**Proteins co-purifying with ribosomes from untreated mouse macrophages (rows 1–205 of 1436)**

Ribosomes and the proteins bound to them were isolated from untreated mouse macrophages with RAPIDASH, then identified by label-free mass spectrometry. Such preparations capture the core ribosomal proteins along with translation factors, RNA-binding proteins and other complexes that sediment or bind with ribosomes.

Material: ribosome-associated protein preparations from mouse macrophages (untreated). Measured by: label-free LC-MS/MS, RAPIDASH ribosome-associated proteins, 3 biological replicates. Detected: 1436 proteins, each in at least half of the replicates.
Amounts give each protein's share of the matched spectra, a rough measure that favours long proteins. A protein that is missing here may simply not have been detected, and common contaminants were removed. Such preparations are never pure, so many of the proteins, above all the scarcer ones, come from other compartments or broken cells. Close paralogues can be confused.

| rank | gene | accession | protein | share (%) | usual location |
| --- | --- | --- | --- | --- | --- |
| 1 | Actb | P60710 | Actin, cytoplasmic 1 | 1.8 | cytoplasm and cytoskeleton |
| 2 | Actg1 | P63260 | Actin, cytoplasmic 2 | 1.8 | cytoplasm and cytoskeleton |
| 3 | Myh9 | Q8VDD5 | Myosin-9 | 1.7 | cytoplasm and cytoskeleton |
| 4 | Mvp | Q9EQK5 | Major vault protein | 1.2 | cytoplasm and nucleus |
| 5 | Lrp1 | Q91ZX7 | Prolow-density lipoprotein receptor-related protein 1 | 1 | cell membrane and membrane |
| 6 | Cltc | Q68FD5 | Clathrin heavy chain 1 | 0.93 | cytoplasmic vesicle membrane and membrane |
| 7 | Rps3a | P97351 | Small ribosomal subunit protein eS1 | 0.92 | cytoplasm and nucleus |
| 8 | Dync1h1 | Q9JHU4 | Cytoplasmic dynein 1 heavy chain 1 | 0.88 | cytoplasm and cytoskeleton |
| 9 | Rpl4 | Q9D8E6 | Large ribosomal subunit protein uL4 | 0.85 | cytoplasm |
| 10 | Myof | Q69ZN7 | Myoferlin | 0.71 | cell membrane and nucleus |
| 11 | Rps3 | P62908 | Small ribosomal subunit protein uS3 | 0.69 | cytoplasm and nucleus |
| 12 | Rpl3 | P27659 | Large ribosomal subunit protein uL3 | 0.67 | nucleus and nucleolus |
| 13 | Ncl | P09405 | Nucleolin | 0.58 | nucleus and nucleolus |
| 14 | Flna | Q8BTM8 | Filamin-A | 0.56 | cytoplasm and cell cortex |
| 15 | Eif3a | P23116 | Eukaryotic translation initiation factor 3 subunit A | 0.53 | cytoplasm and cytoskeleton |
| 16 | Iqgap1 | Q9JKF1 | Ras GTPase-activating-like protein IQGAP1 | 0.5 | cell membrane and nucleus |
| 17 | Rpl10 | Q6ZWV3 | Large ribosomal subunit protein uL16 | 0.49 | cytoplasm |
| 18 | Tpp2 | Q64514 | Tripeptidyl-peptidase 2 | 0.48 | cytoplasm and nucleus |
| 19 | Rps4x | P62702 | Small ribosomal subunit protein eS4 | 0.48 | cytoplasm and nucleus |
| 20 | Gsn | P13020 | Gelsolin | 0.47 | cytoplasm and cytoskeleton |
| 21 | Ybx1 | P62960 | Y-box-binding protein 1 | 0.47 | cytoplasm and nucleus |
| 22 | Ogdh | Q60597 | 2-oxoglutarate dehydrogenase complex component E1 | 0.46 | mitochondrion and nucleus |
| 23 | Pabpc1 | P29341 | Polyadenylate-binding protein 1 | 0.44 | cytoplasm and stress granule |
| 24 | Rps8 | P62242 | Small ribosomal subunit protein eS8 | 0.44 | cytoplasm and membrane |
| 25 | Atp5f1b | P56480 | ATP synthase F(1) complex catalytic subunit beta, mitochondrial | 0.43 | mitochondrion |
| 26 | Rps6 | P62754 | Small ribosomal subunit protein eS6 | 0.42 | cytoplasm and nucleus |
| 27 | Rpl5 | P47962 | Large ribosomal subunit protein uL18 | 0.41 | cytoplasm and nucleus |
| 28 | Psmc2 | P46471 | 26S proteasome regulatory subunit 7 | 0.4 | cytoplasm |
| 29 | Rpsa | P14206 | Small ribosomal subunit protein uS2 | 0.4 | cell membrane and cytoplasm |
| 30 | Hspa8 | P63017 | Heat shock cognate 71 kDa protein | 0.4 | cytoplasm and melanosome |
| 31 | Serbp1 | Q9CY58 | SERPINE1 mRNA-binding protein 1 | 0.39 | cytoplasm and nucleus |
| 32 | Tubb5 | P99024 | Tubulin beta-5 chain | 0.39 | cytoplasm and cytoskeleton |
| 33 | Psma6 | Q9QUM9 | Proteasome subunit alpha type-6 | 0.37 | cytoplasm and nucleus |
| 34 | Vcp | Q01853 | Transitional endoplasmic reticulum ATPase | 0.37 | cytoplasm and cytosol |
| 35 | Psmc3 | O88685 | 26S proteasome regulatory subunit 6A | 0.36 | cytoplasm and nucleus |
| 36 | Psmd2 | Q8VDM4 | 26S proteasome non-ATPase regulatory subunit 2 | 0.36 |  |
| 37 | Psmd1 | Q3TXS7 | 26S proteasome non-ATPase regulatory subunit 1 | 0.36 |  |
| 38 | Rpl6 | P47911 | Large ribosomal subunit protein eL6 | 0.36 | cytoplasm and cytosol |
| 39 | Eef2 | P58252 | Elongation factor 2 | 0.36 | cytoplasm and nucleus |
| 40 | Atp5f1a | Q03265 | ATP synthase F(1) complex subunit alpha, mitochondrial | 0.36 | mitochondrion and cell membrane |
| 41 | Psmc5 | P62196 | 26S proteasome regulatory subunit 8 | 0.35 | cytoplasm and nucleus |
| 42 | Psma1 | Q9R1P4 | Proteasome subunit alpha type-1 | 0.35 | cytoplasm and nucleus |
| 43 | Rack1 | P68040 | Small ribosomal subunit protein RACK1 | 0.35 | cell membrane and cytoplasm |
| 44 | Myo5a | Q99104 | Unconventional myosin-Va | 0.35 |  |
| 45 | Tubb4b | P68372 | Tubulin beta-4B chain | 0.35 | cytoplasm and cytoskeleton |
| 46 | Hspa5 | P20029 | Endoplasmic reticulum chaperone BiP | 0.35 | endoplasmic reticulum and melanosome |
| 47 | Rpl8 | P62918 | Large ribosomal subunit protein uL2 | 0.34 | cytoplasm |
| 48 | Rps7 | P62082 | Small ribosomal subunit protein eS7 | 0.34 | cytoplasm and cytoskeleton |
| 49 | Rps2 | P25444 | Small ribosomal subunit protein uS5 | 0.33 | cytoplasm and nucleus |
| 50 | Tubb2a | Q7TMM9 | Tubulin beta-2A chain | 0.32 | cytoplasm and cytoskeleton |
| 51 | Hdlbp | Q8VDJ3 | Vigilin | 0.32 | cytoplasm and nucleus |
| 52 | Psmc1 | P62192 | 26S proteasome regulatory subunit 4 | 0.32 | cytoplasm and nucleus |
| 53 | Tubb2b | Q9CWF2 | Tubulin beta-2B chain | 0.32 | cytoplasm and cytoskeleton |
| 54 | Hip1 | Q8VD75 | Huntingtin-interacting protein 1 | 0.31 | cytoplasm and nucleus |
| 55 | Rps11 | P62281 | Small ribosomal subunit protein uS17 | 0.31 | cytoplasm and nucleus |
| 56 | Eif3b | Q8JZQ9 | Eukaryotic translation initiation factor 3 subunit B | 0.31 | cytoplasm and stress granule |
| 57 | Myo1c | Q9WTI7 | Unconventional myosin-Ic | 0.3 | cytoplasm and nucleus |
| 58 | Rps18 | P62270 | Small ribosomal subunit protein uS13 | 0.3 | cytoplasm |
| 59 | Psma7 | Q9Z2U0 | Proteasome subunit alpha type-7 | 0.3 | cytoplasm and nucleus |
| 60 | Rps17 | P63276 | Small ribosomal subunit protein eS17 | 0.3 | cytoplasm and nucleus |
| 61 | Rplp0 | P14869 | Large ribosomal subunit protein uL10 | 0.29 | nucleus and cytoplasm |
| 62 | Psmc4 | P54775 | 26S proteasome regulatory subunit 6B | 0.29 | cytoplasm and nucleus |
| 63 | Psmc6 | P62334 | 26S proteasome regulatory subunit 10B | 0.28 | cytoplasm and nucleus |
| 64 | Eprs1 | Q8CGC7 | Bifunctional glutamate/proline--tRNA ligase | 0.28 | cytoplasm and cytosol |
| 65 | Rpl23a | P62751 | Large ribosomal subunit protein uL23 | 0.28 | cytoplasm and nucleus |
| 66 | Rpl7a | P12970 | Large ribosomal subunit protein eL8 | 0.28 | cytoplasm |
| 67 | Lsp1 | P19973 | Lymphocyte-specific protein 1 | 0.27 | cell membrane |
| 68 | Snd1 | Q78PY7 | Staphylococcal nuclease domain-containing protein 1 | 0.27 | cytoplasm and nucleus |
| 69 | Rpl13a | P19253 | Large ribosomal subunit protein uL13 | 0.27 | cytoplasm |
| 70 | Pdha1 | P35486 | Pyruvate dehydrogenase E1 component subunit alpha, somatic form, mitochondrial | 0.27 | mitochondrion |
| 71 | Dctn1 | O08788 | Dynactin subunit 1 | 0.27 | cytoplasm and cytoskeleton |
| 72 | Psmd11 | Q8BG32 | 26S proteasome non-ATPase regulatory subunit 11 | 0.27 |  |
| 73 | Rps23 | P62267 | Small ribosomal subunit protein uS12 | 0.27 | cytoplasm and cytosol |
| 74 | Rps14 | P62264 | Small ribosomal subunit protein uS11 | 0.26 | cytoplasm and nucleus |
| 75 | Copa | Q8CIE6 | Coatomer subunit alpha | 0.26 | cytoplasm and Golgi |
| 76 | Tuba1b | P05213 | Tubulin alpha-1B chain | 0.26 | cytoplasm and cytoskeleton |
| 77 | Hcls1 | P49710 | Hematopoietic lineage cell-specific protein | 0.25 | mitochondrion |
| 78 | Psmd3 | P14685 | 26S proteasome non-ATPase regulatory subunit 3 | 0.25 |  |
| 79 | Upf1 | Q9EPU0 | Regulator of nonsense transcripts 1 | 0.25 | cytoplasm and p-body |
| 80 | Rpl7 | P14148 | Large ribosomal subunit protein uL30 | 0.25 | cytoplasm |
| 81 | Dlat | Q8BMF4 | Dihydrolipoyllysine-residue acetyltransferase component of pyruvate dehydrogenase complex, mitochondrial | 0.25 | mitochondrion |
| 82 | Eif3d | O70194 | Eukaryotic translation initiation factor 3 subunit D | 0.25 | cytoplasm |
| 83 | Nsf | P46460 | Vesicle-fusing ATPase | 0.25 | cytoplasm |
| 84 | Rpl10a | P53026 | Large ribosomal subunit protein uL1 | 0.25 | cytoplasm |
| 85 | Hnrnpm | Q9D0E1 | Heterogeneous nuclear ribonucleoprotein M | 0.25 | nucleus |
| 86 | Eif3c | Q8R1B4 | Eukaryotic translation initiation factor 3 subunit C | 0.25 | cytoplasm |
| 87 | Tuba1a | P68369 | Tubulin alpha-1A chain | 0.24 | cytoplasm and cytoskeleton |
| 88 | Rpl17 | Q9CPR4 | Large ribosomal subunit protein uL22 | 0.24 | cytoplasm |
| 89 | Tuba1c | P68373 | Tubulin alpha-1C chain | 0.24 | cytoplasm and cytoskeleton |
| 90 | Rpl13 | P47963 | Large ribosomal subunit protein eL13 | 0.24 | cytoplasm |
| 91 | Pa2g4 | P50580 | Proliferation-associated protein 2G4 | 0.24 | cytoplasm and nucleus |
| 92 | Psma4 | Q9R1P0 | Proteasome subunit alpha type-4 | 0.24 | cytoplasm and nucleus |
| 93 | Immt | Q8CAQ8 | MICOS complex subunit Mic60 | 0.24 | mitochondrion |
| 94 | Psma3 | O70435 | Proteasome subunit alpha type-3 | 0.23 | cytoplasm and nucleus |
| 95 | Actn4 | P57780 | Alpha-actinin-4 | 0.23 | nucleus and cytoplasm |
| 96 | Ndufs1 | Q91VD9 | NADH-ubiquinone oxidoreductase 75 kDa subunit, mitochondrial | 0.23 | mitochondrion |
| 97 | Rps5 | P97461 | Small ribosomal subunit protein uS7 | 0.23 | cytoplasm and nucleus |
| 98 | Myo1g | Q5SUA5 | Unconventional myosin-Ig | 0.23 | cell membrane and cell projection |
| 99 | Rps24 | P62849 | Small ribosomal subunit protein eS24 | 0.22 | cytoplasm and nucleus |
| 100 | Rpl18a | P62717 | Large ribosomal subunit protein eL20 | 0.22 | cytoplasm |
| 101 | Sptan1 | P16546 | Spectrin alpha chain, non-erythrocytic 1 | 0.22 | cytoplasm and cytoskeleton |
| 102 | Psmb8 | P28063 | Proteasome subunit beta type-8 | 0.22 | cytoplasm and nucleus |
| 103 | Psma2 | P49722 | Proteasome subunit alpha type-2 | 0.22 | cytoplasm and nucleus |
| 104 | Rpl28 | P41105 | Large ribosomal subunit protein eL28 | 0.22 | cytoplasm |
| 105 | Rps9 | Q6ZWN5 | Small ribosomal subunit protein uS4 | 0.22 | cytoplasm and nucleus |
| 106 | Actr3 | Q99JY9 | Actin-related protein 3 | 0.21 | cytoplasm and cytoskeleton |
| 107 | Tubb3 | Q9ERD7 | Tubulin beta-3 chain | 0.21 | cytoplasm and cytoskeleton |
| 108 | Dlst | Q9D2G2 | Dihydrolipoyllysine-residue succinyltransferase component of 2-oxoglutarate dehydrogenase complex, mitochondrial | 0.21 | mitochondrion and nucleus |
| 109 | Tuba4a | P68368 | Tubulin alpha-4A chain | 0.2 | cytoplasm and cytoskeleton |
| 110 | Rpl22 | P67984 | Large ribosomal subunit protein eL22 | 0.2 | cytoplasm |
| 111 | Rps12 | P63323 | Small ribosomal subunit protein eS12 | 0.2 | nucleus and nucleolus |
| 112 | Rps16 | P14131 | Small ribosomal subunit protein uS9 | 0.2 | cytoplasm and nucleus |
| 113 | Rpl9 | P51410 | Large ribosomal subunit protein uL6 | 0.2 | cytoplasm |
| 114 | Rpl19 | P84099 | Large ribosomal subunit protein eL19 | 0.2 | cytoplasm |
| 115 | Rpl24 | Q8BP67 | Large ribosomal subunit protein eL24 | 0.2 | cytoplasm |
| 116 | Psmb4 | P99026 | Proteasome subunit beta type-4 | 0.2 | cytoplasm and nucleus |
| 117 | Rps15a | P62245 | Small ribosomal subunit protein uS8 | 0.2 | cytoplasm and nucleus |
| 118 | Rps10 | P63325 | Small ribosomal subunit protein eS10 | 0.2 | cytoplasm and nucleus |
| 119 | Psmd13 | Q9WVJ2 | 26S proteasome non-ATPase regulatory subunit 13 | 0.2 |  |
| 120 | Rps27a | P62983 | Ubiquitin-ribosomal protein eS31 fusion protein | 0.19 | cytoplasm and nucleus |
| 121 | Tuba3a | P05214 | Tubulin alpha-3 chain | 0.19 | cytoplasm and cytoskeleton |
| 122 | Pdhb | Q9D051 | Pyruvate dehydrogenase E1 component subunit beta, mitochondrial | 0.19 | mitochondrion |
| 123 | Tubb6 | Q922F4 | Tubulin beta-6 chain | 0.19 | cytoplasm and cytoskeleton |
| 124 | Psmb7 | P70195 | Proteasome subunit beta type-7 | 0.19 | cytoplasm and nucleus |
| 125 | Ybx3 | Q9JKB3 | Y-box-binding protein 3 | 0.18 | cytoplasm and nucleus |
| 126 | Psma5 | Q9Z2U1 | Proteasome subunit alpha type-5 | 0.18 | cytoplasm and nucleus |
| 127 | Larp1 | Q6ZQ58 | La-related protein 1 | 0.18 | cytoplasm and cytoplasmic granule |
| 128 | Rps26 | P62855 | Small ribosomal subunit protein eS26 | 0.18 | cytoplasm and cytosol |
| 129 | Psmb2 | Q9R1P3 | Proteasome subunit beta type-2 | 0.18 | cytoplasm and nucleus |
| 130 | Eif3j1 | Q3UGC7 | Eukaryotic translation initiation factor 3 subunit J-A | 0.18 | cytoplasm |
| 131 | Psmb1 | O09061 | Proteasome subunit beta type-1 | 0.18 | cytoplasm and nucleus |
| 132 | Sptbn1 | Q62261 | Spectrin beta chain, non-erythrocytic 1 | 0.18 | cytoplasm and cytoskeleton |
| 133 | Vim | P20152 | Vimentin | 0.18 | cytoplasm and cytoskeleton |
| 134 | Lars1 | Q8BMJ2 | Leucine--tRNA ligase, cytoplasmic | 0.18 | cytoplasm |
| 135 | Rpl30 | P62889 | Large ribosomal subunit protein eL30 | 0.17 | cytoplasm |
| 136 | FAM120A | Q6A0A9 | Constitutive coactivator of PPAR-gamma-like protein 1 | 0.17 | cytoplasm and cell membrane |
| 137 | Rps25 | P62852 | Small ribosomal subunit protein eS25 | 0.17 | cytoplasm |
| 138 | Tep1 | P97499 | Telomerase protein component 1 | 0.17 | nucleus and chromosome |
| 139 | Eif3i | Q9QZD9 | Eukaryotic translation initiation factor 3 subunit I | 0.17 | cytoplasm |
| 140 | Rpl12 | P35979 | Large ribosomal subunit protein uL11 | 0.17 | cytoplasm |
| 141 | Ubr4 | A2AN08 | E3 ubiquitin-protein ligase UBR4 | 0.17 | cytoplasm and cytoskeleton |
| 142 | Slc25a5 | P51881 | ADP/ATP translocase 2 | 0.17 | mitochondrion and membrane |
| 143 | Atp6v1b2 | P62814 | V-type proton ATPase subunit B, brain isoform | 0.17 | apical cell membrane and melanosome |
| 144 | Psmd12 | Q9D8W5 | 26S proteasome non-ATPase regulatory subunit 12 | 0.17 |  |
| 145 | Atp6v1a | P50516 | V-type proton ATPase catalytic subunit A | 0.17 | cytoplasm and cytosol |
| 146 | Arpc1b | Q9WV32 | Actin-related protein 2/3 complex subunit 1B | 0.17 | cytoplasm and cytoskeleton |
| 147 | Actn1 | Q7TPR4 | Alpha-actinin-1 | 0.17 | cytoplasm and cytoskeleton |
| 148 | Eif2s1 | Q6ZWX6 | Eukaryotic translation initiation factor 2 subunit 1 | 0.17 | cytoplasm and stress granule |
| 149 | Psmd6 | Q99JI4 | 26S proteasome non-ATPase regulatory subunit 6 | 0.17 |  |
| 150 | Abce1 | P61222 | ATP-binding cassette sub-family E member 1 | 0.16 | cytoplasm and mitochondrion |
| 151 | Iars1 | Q8BU30 | Isoleucine--tRNA ligase, cytoplasmic | 0.16 | cytoplasm and cytosol |
| 152 | Rps21 | Q9CQR2 | Small ribosomal subunit protein eS21 | 0.16 | cytoplasm and cytosol |
| 153 | H1-3 | P43277 | Histone H1.3 | 0.16 | nucleus and chromosome |
| 154 | Psmb3 | Q9R1P1 | Proteasome subunit beta type-3 | 0.16 | cytoplasm and nucleus |
| 155 | Rpl15 | Q9CZM2 | Large ribosomal subunit protein eL15 | 0.16 | cytoplasm |
| 156 | H1-4 | P43274 | Histone H1.4 | 0.16 | nucleus and chromosome |
| 157 | Mrpl37 | Q921S7 | Large ribosomal subunit protein mL37 | 0.16 | mitochondrion |
| 158 | Eif3g | Q9Z1D1 | Eukaryotic translation initiation factor 3 subunit G | 0.16 | cytoplasm and nucleus |
| 159 | Cct2 | P80314 | T-complex protein 1 subunit beta | 0.16 | cytoplasm |
| 160 | Eif3h | Q91WK2 | Eukaryotic translation initiation factor 3 subunit H | 0.16 | cytoplasm |
| 161 | Mrps9 | Q9D7N3 | Small ribosomal subunit protein uS9m | 0.15 | mitochondrion |
| 162 | Tln1 | P26039 | Talin-1 | 0.15 | cell projection and ruffle membrane |
| 163 | Rpl14 | Q9CR57 | Large ribosomal subunit protein eL14 | 0.15 | cytoplasm |
| 164 | Cct8 | P42932 | T-complex protein 1 subunit theta | 0.15 | cytoplasm and cytoskeleton |
| 165 | H1-2 | P15864 | Histone H1.2 | 0.15 | nucleus and chromosome |
| 166 | Dync1i2 | O88487 | Cytoplasmic dynein 1 intermediate chain 2 | 0.15 | cytoplasm and cytoskeleton |
| 167 | Eif3e | P60229 | Eukaryotic translation initiation factor 3 subunit E | 0.15 | cytoplasm and nucleus |
| 168 | Hp1bp3 | Q3TEA8 | Heterochromatin protein 1-binding protein 3 | 0.15 | nucleus and chromosome |
| 169 | Eif3l | Q8QZY1 | Eukaryotic translation initiation factor 3 subunit L | 0.15 | cytoplasm |
| 170 | Rpl26 | P61255 | Large ribosomal subunit protein uL24 | 0.15 | cytoplasm |
| 171 | Dctn2 | Q99KJ8 | Dynactin subunit 2 | 0.15 | cytoplasm and cytoskeleton |
| 172 | Syncrip | Q7TMK9 | Heterogeneous nuclear ribonucleoprotein Q | 0.15 | nucleus and nucleoplasm |
| 173 | H1-5 | P43276 | Histone H1.5 | 0.15 | nucleus and chromosome |
| 174 | Rps15 | P62843 | Small ribosomal subunit protein uS19 | 0.15 | cytoplasm |
| 175 | Tcp1 | P11983 | T-complex protein 1 subunit alpha | 0.15 | cytoplasm and cytosol |
| 176 | Mrpl45 | Q9D0Q7 | Large ribosomal subunit protein mL45 | 0.14 | mitochondrion |
| 177 | Hsp90ab1 | P11499 | Heat shock protein HSP 90-beta | 0.14 | cytoplasm and melanosome |
| 178 | Phb2 | O35129 | Prohibitin-2 | 0.14 | mitochondrion and cytoplasm |
| 179 | Cct4 | P80315 | T-complex protein 1 subunit delta | 0.14 | cytoplasm and melanosome |
| 180 | Ssb | P32067 | Lupus La protein homolog | 0.14 | nucleus |
| 181 | Rpl27a | P14115 | Large ribosomal subunit protein uL15 | 0.14 | cytoplasm |
| 182 | Eif2s3x | Q9Z0N1 | Eukaryotic translation initiation factor 2 subunit 3, X-linked | 0.14 | cytoplasm and cytosol |
| 183 | Calr | P14211 | Calreticulin | 0.14 | endoplasmic reticulum and cytoplasm |
| 184 | Mrpl1 | Q99N96 | Large ribosomal subunit protein uL1m | 0.14 | mitochondrion |
| 185 | Cct5 | P80316 | T-complex protein 1 subunit epsilon | 0.14 | cytoplasm and cytoskeleton |
| 186 | Psmd7 | P26516 | 26S proteasome non-ATPase regulatory subunit 7 | 0.14 |  |
| 187 | Ndufv1 | Q91YT0 | NADH dehydrogenase [ubiquinone] flavoprotein 1, mitochondrial | 0.14 | mitochondrion |
| 188 | Coro1c | Q9WUM4 | Coronin-1C | 0.14 | cell membrane and cell projection |
| 189 | Tuba8 | Q9JJZ2 | Tubulin alpha-8 chain | 0.14 | cytoplasm and cytoskeleton |
| 190 | Copb2 | O55029 | Coatomer subunit beta' | 0.14 | cytoplasm and cytosol |
| 191 | Rpl11 | Q9CXW4 | Large ribosomal subunit protein uL5 | 0.14 | nucleus and nucleolus |
| 192 | Rpl37a | P61514 | Large ribosomal subunit protein eL43 | 0.14 | cytoplasm |
| 193 | Hnrnpu | Q8VEK3 | Heterogeneous nuclear ribonucleoprotein U | 0.14 | nucleus and chromosome |
| 194 | Rpl27 | P61358 | Large ribosomal subunit protein eL27 | 0.14 | cytoplasm and cytosol |
| 195 | Rps13 | P62301 | Small ribosomal subunit protein uS15 | 0.13 | cytoplasm and nucleus |
| 196 | Myh10 | Q61879 | Myosin-10 | 0.13 | cell projection and lamellipodium |
| 197 | Clip1 | Q922J3 | CAP-Gly domain-containing linker protein 1 | 0.13 | cytoplasm and cytoskeleton |
| 198 | Hspa9 | P38647 | Stress-70 protein, mitochondrial | 0.13 | mitochondrion and nucleus |
| 199 | Parp4 | E9PYK3 | Protein mono-ADP-ribosyltransferase PARP4 | 0.13 | cytoplasm and nucleus |
| 200 | Actr2 | P61161 | Actin-related protein 2 | 0.13 | cytoplasm and cytoskeleton |
| 201 | Mrc1 | Q61830 | Macrophage mannose receptor 1 | 0.13 | endosome membrane and cell membrane |
| 202 | Mrps5 | Q99N87 | Small ribosomal subunit protein uS5m | 0.13 | mitochondrion |
| 203 | Cct3 | P80318 | T-complex protein 1 subunit gamma | 0.13 | cytoplasm |
| 204 | Mrpl39 | Q9JKF7 | Large ribosomal subunit protein mL39 | 0.13 | mitochondrion |
| 205 | Mrps30 | Q9D0G0 | Large ribosomal subunit protein mL65 | 0.13 | mitochondrion |

Proteins of both ribosomal subunits rank highly, together with translation and mRNA-binding factors such as Eif3a, Eef2, Pabpc1, Ybx1 and Serbp1. Many proteasome subunits, cytoskeletal proteins (Myh9, Flna, Iqgap1) and mitochondrial ATP synthase also co-purify, so the list reflects an enriched but not pure ribosomal fraction. Values are each protein's share of all spectral counts, not absolute amounts. Spectral counts favour very large proteins such as Lrp1 and Dync1h1 and understate small ribosomal proteins.